Title: Protein abundance in the synapse-enriched P2 fraction of juvenile mouse inferior colliculus (rows 1–224 of 4716)

The inferior colliculus is a midbrain auditory hub, implicated in the audiogenic seizures that Fmr1 knockout mice, a model of fragile X syndrome, are prone to. Here the inferior colliculus was dissected from juvenile FVB/N mice (postnatal days 19–28) that were vehicle-treated and not exposed to seizure-inducing sound. The tissue was separated by differential centrifugation into a crude synaptosome (P2) pellet and analysed by label-free mass spectrometry. The study compared wild-type and Fmr1 knockout animals while examining the ubiquitin–proteasome system.

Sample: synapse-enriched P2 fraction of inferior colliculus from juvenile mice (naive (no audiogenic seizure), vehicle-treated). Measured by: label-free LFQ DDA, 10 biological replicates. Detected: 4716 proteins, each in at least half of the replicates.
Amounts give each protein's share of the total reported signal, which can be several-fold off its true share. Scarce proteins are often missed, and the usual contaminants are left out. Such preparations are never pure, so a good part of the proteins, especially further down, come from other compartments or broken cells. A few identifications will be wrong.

gene	protein_name	abundance (%)	known_location
Tubb4b	Tubulin beta-4B chain	2.5	cytoplasm and cytoskeleton
Tuba1a	Tubulin alpha-1A chain	2.3	cytoplasm and cytoskeleton
Mbp	Myelin basic protein	1.5	myelin membrane and cytoplasm
Atp1a3	Sodium/potassium-transporting ATPase subunit alpha-3	1.4	cell membrane
Atp5f1b	ATP synthase F(1) complex catalytic subunit beta, mitochondrial	1.3	mitochondrion
Cox5a	Cytochrome c oxidase subunit 5A, mitochondrial	1.2	mitochondrion
Actb	Actin, cytoplasmic 1	1.2	cytoplasm and cytoskeleton
Atp1a2	Sodium/potassium-transporting ATPase subunit alpha-2	1.2	membrane and cell membrane
Tubb2b	Tubulin beta-2B chain	1.1	cytoplasm and cytoskeleton
Actc1/Acta1/Acta2/…	Actin, alpha cardiac muscle 1	1.1	cytoplasm and cytoskeleton
Atp1b1	Sodium/potassium-transporting ATPase subunit beta-1	1	cell membrane and apical cell membrane
Atp5f1a	ATP synthase F(1) complex subunit alpha, mitochondrial	0.86	mitochondrion and cell membrane
Slc25a4	ADP/ATP translocase 1	0.82	mitochondrion and membrane
Gapdh	Glyceraldehyde-3-phosphate dehydrogenase	0.79	cytoplasm and cytosol
Calm3/Calm2/Calm1/…	Calmodulin-3	0.71	cytoplasm and cytoskeleton
Camk2b	calcium/calmodulin-dependent protein kinase	0.63	
Ywhag	14-3-3 protein gamma	0.59	cytoplasm and cytosol
Thy1	Thy-1 membrane glycoprotein	0.55	cell membrane
Aldoc	Fructose-bisphosphate aldolase C	0.55	
Rps27a	Ubiquitin-ribosomal protein eS31 fusion protein	0.53	cytoplasm and nucleus
Atp5f1d	ATP synthase F(1) complex subunit delta, mitochondrial	0.51	mitochondrion
Gnb1	Guanine nucleotide-binding protein G(I)/G(S)/G(T) subunit beta-1	0.51	
Mdh2	Malate dehydrogenase, mitochondrial	0.51	mitochondrion
Eef1a1	Elongation factor 1-alpha 1	0.5	cytoplasm and nucleus
Aldoa	Fructose-bisphosphate aldolase A	0.48	cytoplasm and myofibril
Cltc	Clathrin heavy chain 1	0.45	cytoplasmic vesicle membrane and membrane
Tuba1b	Tubulin alpha-1B chain	0.43	cytoplasm and cytoskeleton
Vdac1	Non-selective voltage-gated ion channel VDAC1	0.43	mitochondrion and cell membrane
Ppia	Peptidyl-prolyl cis-trans isomerase A	0.4	cytoplasm and secreted
Cycs	Cytochrome c, somatic	0.39	mitochondrion
Hspa8	Heat shock cognate 71 kDa protein	0.38	cytoplasm and melanosome
Basp1	Brain acid soluble protein 1	0.38	cell membrane and cell projection
Gnao1	Guanine nucleotide-binding protein G(o) subunit alpha	0.37	cell membrane and membrane
Aco2	Aconitate hydratase, mitochondrial	0.35	mitochondrion
Ywhaz	14-3-3 protein zeta/delta	0.34	cytoplasm and melanosome
Got2	Aspartate aminotransferase, mitochondrial	0.33	mitochondrion and cell membrane
Tubb3	Tubulin beta-3 chain	0.32	cytoplasm and cytoskeleton
Cox6a1	Cytochrome c oxidase subunit 6A1, mitochondrial	0.32	mitochondrion
Tubb4a	Tubulin beta-4A chain	0.31	cytoplasm and cytoskeleton
Dpysl2	Dihydropyrimidinase-related protein 2	0.31	cytoplasm and cytosol
Stxbp1	Syntaxin-binding protein 1	0.31	cytoplasm and cytosol
Slc4a4	Anion exchange protein	0.31	
Ldhb	L-lactate dehydrogenase B chain	0.3	cytoplasm and mitochondrion
Mdh1	Malate dehydrogenase, cytoplasmic	0.29	cytoplasm and cytosol
Cnp	2',3'-cyclic-nucleotide 3'-phosphodiesterase	0.29	membrane and melanosome
Vdac3	Non-selective voltage-gated ion channel VDAC3	0.29	mitochondrion and membrane
Hsp90ab1	Heat shock protein HSP 90-beta	0.29	cytoplasm and melanosome
Cox6c	Cytochrome c oxidase subunit 6C	0.29	mitochondrion
Gap43	Neuromodulin	0.27	cell membrane and cell projection
Ckb	Creatine kinase B-type	0.27	cytoplasm and cytosol
Arfgap3	ADP-ribosylation factor GTPase-activating protein 3	0.27	cytoplasm and Golgi
Ckmt1	Creatine kinase U-type, mitochondrial	0.26	mitochondrion
Snca	Alpha-synuclein	0.26	cytoplasm and membrane
Ncam1	Neural cell adhesion molecule 1	0.26	
Nsf	Vesicle-fusing ATPase	0.25	cytoplasm
Eno1	Alpha-enolase	0.25	cytoplasm and cell membrane
Glul	Glutamine synthetase	0.24	cytoplasm and cytosol
Atp1b2	Sodium/potassium-transporting ATPase subunit beta-2	0.24	cell membrane
Dynll2	Dynein light chain 2, cytoplasmic	0.23	cytoplasm and cytoskeleton
Atp5if1	ATPase inhibitor, mitochondrial	0.23	mitochondrion
Pkm	Pyruvate kinase PKM	0.22	cytoplasm and nucleus
Vdac2	Non-selective voltage-gated ion channel VDAC2	0.22	mitochondrion and membrane
Stx1b	Syntaxin-1B	0.22	membrane
Syn1	Synapsin-1	0.22	synapse and Golgi
Tmsb4x	Thymosin beta-4	0.22	cytoplasm and cytoskeleton
Cox4i1	Cytochrome c oxidase subunit 4 isoform 1, mitochondrial	0.22	mitochondrion
Ywhae	14-3-3 protein epsilon	0.21	nucleus and cytoplasm
Slc6a11	Sodium- and chloride-dependent GABA transporter 3	0.21	cell membrane
Uchl1	Ubiquitin carboxyl-terminal hydrolase isozyme L1	0.21	cytoplasm and endoplasmic reticulum
Cox5b	Cytochrome c oxidase subunit 5B, mitochondrial	0.21	mitochondrion
Uqcrc2	Cytochrome b-c1 complex subunit 2, mitochondrial	0.21	mitochondrion
Mapt	Microtubule-associated protein tau	0.2	cytoplasm and cytosol
Slc25a5	ADP/ATP translocase 2	0.2	mitochondrion and membrane
Slc1a2	Excitatory amino acid transporter 2	0.2	cell membrane
Tubb5	Tubulin beta-5 chain	0.2	cytoplasm and cytoskeleton
Plp1	Myelin proteolipid protein	0.2	cell membrane and myelin membrane
Prdx5	Peroxiredoxin-5, mitochondrial	0.19	mitochondrion and cytoplasm
Dnm1	Dynamin-1	0.19	cell membrane and membrane
Vamp2	Vesicle-associated membrane protein 2	0.19	cytoplasmic vesicle and secretory vesicle
Atp5pf	ATP synthase peripheral stalk subunit F6, mitochondrial	0.19	mitochondrion
Atp5po	ATP synthase peripheral stalk subunit OSCP, mitochondrial	0.19	mitochondrion
Atp5pb	ATP synthase peripheral stalk subunit b, mitochondrial	0.19	mitochondrion
Gng2	Guanine nucleotide-binding protein G(I)/G(S)/G(O) subunit gamma-2	0.19	cell membrane
Cs	Citrate synthase, mitochondrial	0.19	mitochondrion
Eef1a2	Elongation factor 1-alpha 2	0.18	endoplasmic reticulum
Marcks	Myristoylated alanine-rich C-kinase substrate	0.18	cell membrane and cytoplasm
Skic2	Superkiller complex protein 2	0.18	nucleus and cytoplasm
Mtatp8	ATP synthase F(0) complex subunit 8	0.17	mitochondrion
Pgam1	Phosphoglycerate mutase 1	0.17	
Ywhab	14-3-3 protein beta/alpha	0.17	cytoplasm and melanosome
Atp5f1c	ATP synthase F(1) complex subunit gamma, mitochondrial	0.17	mitochondrion
Snap25	Synaptosomal-associated protein 25	0.17	cytoplasm and perinuclear region
Cfl1	Cofilin-1	0.17	nucleus and cytoplasm
Atp5me	ATP synthase F(0) complex subunit e, mitochondrial	0.17	mitochondrion
Cox6b1	Cytochrome c oxidase subunit 6B1	0.16	mitochondrion
Ywhah	14-3-3 protein eta	0.16	cytoplasm
Vsnl1	Visinin-like protein 1	0.16	
Cend1	Cell cycle exit and neuronal differentiation protein 1	0.16	membrane
Ap2b1	AP-2 complex subunit beta	0.16	cell membrane and membrane
Sv2a	Synaptic vesicle glycoprotein 2A	0.16	presynapse and cytoplasmic vesicle
Psap	Prosaposin	0.16	secreted and lysosome
Glud1	Glutamate dehydrogenase 1, mitochondrial	0.15	mitochondrion and endoplasmic reticulum
Ndufa4	Cytochrome c oxidase subunit NDUFA4	0.15	mitochondrion
Idh3a	Isocitrate dehydrogenase [NAD] subunit alpha, mitochondrial	0.15	mitochondrion
Dbi	Acyl-CoA-binding protein	0.15	endoplasmic reticulum and Golgi
H4c1	Histone H4	0.15	nucleus and chromosome
Gdi1	Rab GDP dissociation inhibitor alpha	0.15	cytoplasm and Golgi
Pdia3	Protein disulfide-isomerase A3	0.15	endoplasmic reticulum and melanosome
Dld	Dihydrolipoyl dehydrogenase, mitochondrial	0.15	mitochondrion and nucleus
Eno2	Gamma-enolase	0.15	cytoplasm and cell membrane
Slc25a3	Solute carrier family 25 member 3	0.15	mitochondrion
Tubb2a	Tubulin beta-2A chain	0.15	cytoplasm and cytoskeleton
Atp5mg	ATP synthase F(0) complex subunit g, mitochondrial	0.15	mitochondrion
Pgk1	Phosphoglycerate kinase 1	0.14	cytoplasm and cytosol
Abat	4-aminobutyrate aminotransferase, mitochondrial	0.14	mitochondrion
Uqcrc1	Cytochrome b-c1 complex subunit 1, mitochondrial	0.14	mitochondrion
Nefl	Neurofilament light polypeptide	0.14	cell projection and axon
Hspe1	10 kDa heat shock protein, mitochondrial	0.14	mitochondrion
Atp5pd	ATP synthase peripheral stalk subunit d, mitochondrial	0.14	mitochondrion
Camk2d	Calcium/calmodulin-dependent protein kinase type II subunit delta	0.14	cell membrane and sarcolemma
Ctsd	Cathepsin D	0.13	lysosome and melanosome
Gdi2	Rab GDP dissociation inhibitor beta	0.13	cytoplasm and membrane
Tpi1	Triosephosphate isomerase	0.13	cytoplasm
Slc25a22	Mitochondrial glutamate carrier 1	0.13	mitochondrion
Gpi	Glucose-6-phosphate isomerase	0.13	cytoplasm and secreted
Acat1	Acetyl-CoA acetyltransferase, mitochondrial	0.13	mitochondrion
Rab3a	Ras-related protein Rab-3A	0.13	cytoplasm and cytosol
Purb	Transcriptional regulator protein Pur-beta	0.13	nucleus
Prdx2	Peroxiredoxin-2	0.13	cytoplasm
Hk1	Hexokinase-1	0.13	mitochondrion and cytoplasm
Atp6v0a1	V-type proton ATPase 116 kDa subunit a 1	0.13	cytoplasmic vesicle and clathrin-coated vesicle membrane
Ahcyl1	S-adenosylhomocysteine hydrolase-like protein 1	0.13	endoplasmic reticulum and cytoplasm
Atp6v1e1	V-type proton ATPase subunit E 1	0.13	apical cell membrane and cytoplasmic vesicle
Atp5mf	ATP synthase F(0) complex subunit f, mitochondrial	0.13	mitochondrion
Gnb2	Guanine nucleotide-binding protein G(I)/G(S)/G(T) subunit beta-2	0.13	cytoplasm and perinuclear region
Prdx1	Peroxiredoxin-1	0.13	cytoplasm
Cox7c	Cytochrome c oxidase subunit 7C, mitochondrial	0.13	mitochondrion
Pebp1	Phosphatidylethanolamine-binding protein 1	0.13	cytoplasm
Rplp0	Large ribosomal subunit protein uL10	0.12	nucleus and cytoplasm
Sptan1	Spectrin alpha chain, non-erythrocytic 1	0.12	
Sncb	Beta-synuclein	0.12	cytoplasm
Ywhaq	14-3-3 protein theta	0.12	cytoplasm
Rrbp1	Ribosome-binding protein 1	0.12	endoplasmic reticulum
Atp2b2	Plasma membrane calcium-transporting ATPase 2	0.12	cell membrane and apical cell membrane
Rpl32	Large ribosomal subunit protein eL32	0.12	cytoplasm
Syn2	Synapsin-2	0.12	synapse
Rab6b	Ras-related protein Rab-6B	0.12	Golgi and endoplasmic reticulum
Rplp2	Large ribosomal subunit protein P2	0.12	
Rpl18	Large ribosomal subunit protein eL18	0.12	cytoplasm and cytosol
Tppp	Tubulin polymerization-promoting protein	0.12	Golgi and cytoplasm
Hspa5	Endoplasmic reticulum chaperone BiP	0.12	endoplasmic reticulum and melanosome
Septin7	Septin	0.12	
Rpl19	Large ribosomal subunit protein eL19	0.11	cytoplasm
Hspd1	60 kDa heat shock protein, mitochondrial	0.11	mitochondrion
Ndufa8	NADH dehydrogenase [ubiquinone] 1 alpha subcomplex subunit 8	0.11	mitochondrion
Dnm2	Dynamin-2	0.11	cytoplasm and cytoskeleton
Ppp2r1a	Serine/threonine-protein phosphatase 2A 65 kDa regulatory subunit A alpha isoform	0.11	cytoplasm and nucleus
Idh3b	Isocitrate dehydrogenase	0.11	
Rplp1	Large ribosomal subunit protein P1	0.11	
Camk2a	Calcium/calmodulin-dependent protein kinase type II subunit alpha	0.11	cytoplasm and synapse
Lsamp	Limbic system-associated membrane protein	0.11	cell membrane
Calr	Calreticulin	0.11	endoplasmic reticulum and cytoplasm
Napb	Beta-soluble NSF attachment protein	0.11	membrane
Oxct1	Succinyl-CoA:3-ketoacid coenzyme A transferase 1, mitochondrial	0.1	mitochondrion
H2bc7/H2bc3/Hist1h2bp/…	Histone H2B type 1-F/J/L	0.1	nucleus and chromosome
Rpl4	Large ribosomal subunit protein uL4	0.1	cytoplasm
Slc6a1	Sodium- and chloride-dependent GABA transporter 1	0.1	cell membrane and presynapse
Dnajc5	DnaJ homolog subfamily C member 5	0.1	cytoplasm and cytosol
Ndufs1	NADH-ubiquinone oxidoreductase 75 kDa subunit, mitochondrial	0.1	mitochondrion
Dpysl3	Dihydropyrimidinase-related protein 3	0.1	cytoplasm and cell projection
Sod2	Superoxide dismutase [Mn], mitochondrial	0.1	mitochondrion
Rab1a	Ras-related protein Rab-1A	0.1	Golgi and endoplasmic reticulum
Pura	Transcriptional activator protein Pur-alpha	0.099	nucleus
Tmsb10	Thymosin beta-10	0.098	cytoplasm and cytoskeleton
Ap2a1	AP-2 complex subunit alpha-1	0.097	cell membrane and membrane
Nono	Non-POU domain-containing octamer-binding protein	0.096	nucleus and nucleolus
Nefm	Neurofilament medium polypeptide	0.096	cytoplasm and cytoskeleton
Ina	Alpha-internexin	0.096	
Rac1	Ras-related C3 botulinum toxin substrate 1	0.095	cell membrane and melanosome
Atp6v1b2	V-type proton ATPase subunit B, brain isoform	0.095	apical cell membrane and melanosome
Cntn1	Contactin-1	0.093	cell membrane
Cnr1	Cannabinoid receptor 1	0.093	cell membrane and mitochondrion
Uqcrb	Cytochrome b-c1 complex subunit 7	0.093	mitochondrion
Tagln3	Transgelin-3	0.09	
Pdhb	Pyruvate dehydrogenase E1 component subunit beta, mitochondrial	0.09	mitochondrion
Rpl8	Large ribosomal subunit protein uL2	0.09	cytoplasm
Atp1a1	Sodium/potassium-transporting ATPase subunit alpha-1	0.09	cell membrane and basolateral cell membrane
Atp6v1a	V-type proton ATPase catalytic subunit A	0.089	cytoplasm and cytosol
Sptbn1	Spectrin beta chain, non-erythrocytic 1	0.089	cytoplasm and cytoskeleton
Uqcrfs1	Cytochrome b-c1 complex subunit Rieske, mitochondrial	0.089	mitochondrion
Ap2m1	AP-2 complex subunit mu	0.088	cell membrane and membrane
Gng3	Guanine nucleotide-binding protein G(I)/G(S)/G(O) subunit gamma-3	0.088	cell membrane
Pdha1	Pyruvate dehydrogenase E1 component subunit alpha, somatic form, mitochondrial	0.088	mitochondrion
Hbb-b2	Hemoglobin subunit beta-2	0.087	
Mpc1	Mitochondrial pyruvate carrier 1	0.087	mitochondrion
Slc3a2	Amino acid transporter heavy chain SLC3A2	0.086	apical cell membrane and cell membrane
Scg2	Secretogranin-2	0.086	secreted
Cox7a2	Cytochrome c oxidase subunit 7A2, mitochondrial	0.086	mitochondrion
Ppp3r1	Calcineurin subunit B type 1	0.085	cytoplasm and cytosol
Cisd1	CDGSH iron-sulfur domain-containing protein 1	0.085	mitochondrion
Sst	Somatostatin	0.085	secreted
Prdx3	Thioredoxin-dependent peroxide reductase, mitochondrial	0.085	mitochondrion and cytoplasm
Rps7	Small ribosomal subunit protein eS7	0.085	cytoplasm and cytoskeleton
Rps20	Small ribosomal subunit protein uS10	0.084	cytoplasm
Arhgdia	Rho GDP-dissociation inhibitor 1	0.084	cytoplasm
Map2	Microtubule-associated protein 2	0.083	cytoplasm and cytoskeleton
Rps15a	Small ribosomal subunit protein uS8	0.083	cytoplasm and nucleus
Rpl10/Rpl10l	Large ribosomal subunit protein uL16	0.082	cytoplasm
Slc12a5	Solute carrier family 12 member 5	0.082	cell membrane and cell projection
Hsp90aa1	Heat shock protein HSP 90-alpha	0.082	nucleus and cytoplasm
Septin5	Septin-5	0.082	cytoplasm and cytoskeleton
Atp6v0d1	V-type proton ATPase subunit d 1	0.082	membrane and lysosome
Septin11	Septin-11	0.081	cytoplasm and cytoskeleton
Hadha	Trifunctional enzyme subunit alpha, mitochondrial	0.081	mitochondrion
Bcas1	Breast carcinoma-amplified sequence 1 homolog	0.081	cytoplasm
Rpsa	Small ribosomal subunit protein uS2	0.081	cell membrane and cytoplasm
Rps4x	Small ribosomal subunit protein eS4	0.08	cytoplasm and nucleus
Hsp90b1	Endoplasmin	0.08	endoplasmic reticulum and sarcoplasmic reticulum lumen
Rpl34	Large ribosomal subunit protein eL34	0.08	cytoplasm and cytosol
Vamp1	Vesicle-associated membrane protein 1	0.079	cytoplasmic vesicle and secretory vesicle
Gm20390	Nucleoside diphosphate kinase	0.079	
Rac3	Ras-related C3 botulinum toxin substrate 3	0.079	cytoplasm and endomembrane system
Atp5f1e	ATP synthase F(1) complex subunit epsilon, mitochondrial	0.078	mitochondrion
Bdh1	D-beta-hydroxybutyrate dehydrogenase, mitochondrial	0.078	mitochondrion

Tubulins, neuronal and glial Na+/K+-ATPase subunits, mitochondrial respiratory-chain and ATP synthase subunits and CaMKII beta lead the list, as expected for a crude synaptosomal pellet that carries mitochondria and membranes. Myelin basic protein and CNP are also high, reflecting myelin that co-sediments in this fraction from a heavily myelinated brainstem region.